Title: Saccharomyces cerevisiae UBA4 Adenylyltransferase and sulfurtransferase UBA4

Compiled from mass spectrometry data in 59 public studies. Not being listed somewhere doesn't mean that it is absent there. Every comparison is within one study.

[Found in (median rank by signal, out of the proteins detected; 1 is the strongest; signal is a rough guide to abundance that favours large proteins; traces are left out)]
cultured cells  #1500 of 3500 (53 studies, middle half 1400 to 1700)

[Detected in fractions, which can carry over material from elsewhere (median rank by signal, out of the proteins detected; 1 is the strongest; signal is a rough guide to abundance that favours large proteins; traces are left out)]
cultured cells, ribosomes  #460 of 1900 (1 study)
cultured cells, crude membranes  #760 of 3500 (1 study)
cultured cells, chromatin  #950 of 4300 (2 studies, 880 to 1000)
cultured cells, vacuolar membrane  #790 of 2600 (1 study)

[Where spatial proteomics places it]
cytosol  yeast cells

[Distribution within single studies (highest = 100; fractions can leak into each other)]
fractions of cultured cells: crude membranes 100, carbonate-washed membranes 82, whole 63, ER membranes, Rtn1 immunoisolation 34
fractions of cultured cells: cytosol 100, 12,000 g pellet 17, 24,000 g pellet 16, 1,000 g pellet 14, down to 78,000 g pellet 8

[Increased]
Saccharomyces cerevisiae cells; 42 °C for 60 min vs 25 °C, Hsf1-depleted Msn2/4-deleted cells: 5.2x (n=3)
Saccharomyces cerevisiae cells; Hsf1 depletion with Msn2/Msn4 deletion vs wild type, at 37 °C for 60 min: 4.5x (n=3)
Saccharomyces cerevisiae anchor-away strain cells; 42 °C for 30 min vs 25 °C, control strain: 12x (n=3)
Saccharomyces cerevisiae anchor-away strain cells; 42 °C for 30 min vs 25 °C, Hsf1-depleted Msn2/4-deleted cells: 13x (n=3)
Saccharomyces cerevisiae anchor-away strain cells; Hsf1 depletion with Msn2/Msn4 deletion vs control strain, at 37 °C for 30 min: 3.6x (n=3)
mitochondria isolated from Saccharomyces cerevisiae YPH499 cells; Sam37 S194E,S199E,T201E phosphomimetic mutant vs wild type, both at 37 °C: 1.7x (n=4)

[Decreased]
clarified lysate of Saccharomyces cerevisiae BY4742 cells from log-phase culture; desiccated and rehydrated soluble fraction vs total lysate: 3.2x (n=3)

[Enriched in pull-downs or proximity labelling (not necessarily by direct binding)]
anti-HA pull-downs from Saccharomyces cerevisiae cell lysates; HA-PUB1 mutant N pull-down vs background control pull-down: 2.2x (n=5)